Title: MLP34, MLP-like protein 34, Arabidopsis thaliana [Q9SSK7]

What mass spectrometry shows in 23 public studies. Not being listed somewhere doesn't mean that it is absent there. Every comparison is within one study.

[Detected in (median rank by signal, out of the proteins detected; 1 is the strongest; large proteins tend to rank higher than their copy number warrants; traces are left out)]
• root; #13 of 4800 (7 studies, 3 to 390)
• whole plant; #480 of 4800 (2 studies, 220 to 740)
• shoot; #540 of 6000 (3 studies, 460 to 780)
• seedling; #540 of 3900 (10 studies, middle half 200 to 950)
• seedling (Arabidopsis thaliana with Actinacidiphila cocklensis); #1500 of 2400 (1 study)

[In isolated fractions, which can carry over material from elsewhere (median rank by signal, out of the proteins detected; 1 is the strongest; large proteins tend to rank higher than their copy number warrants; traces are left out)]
• cotyledon, soluble fraction; #240 of 1800 (1 study)
• root, plasma membrane; #970 of 4800 (1 study)

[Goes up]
• lincomycin vs untreated, in Col-0, in 6-day-old Arabidopsis thaliana Col-0 seedlings: 1.5-fold (n=3)
• lincomycin vs untreated, in gun1-102 mutant, in 6-day-old Arabidopsis thaliana gun1-102 mutant seedlings: 1.6-fold (n=3)
• nitrogen starvation vs control with nitrogen, in Arabidopsis thaliana Col-0 plants: 1.6-fold (n=4)
• nitrogen starvation vs control with nitrogen, in atg5 knockout, in Arabidopsis thaliana plants: 1.7-fold (n=4)

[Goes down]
• proUBQ10::sfGFP-MfnG (OMY-producing) vs wild type, in roots of 14-day-old Arabidopsis thaliana seedlings grown on MS Gelzan plates: 3.6-fold (n=3)

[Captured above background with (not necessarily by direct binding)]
• 5PCP-InsP5 bead pull-down vs control beads, in roots of 3-week-old Arabidopsis thaliana seedlings: 31-fold (n=2)
• VRN1-FLAG line #37 IP vs IP in wild type without the transgene, in anti-FLAG immunoprecipitates from crosslinked nuclei of Arabidopsis thaliana seedlings: 3.2-fold (n=2)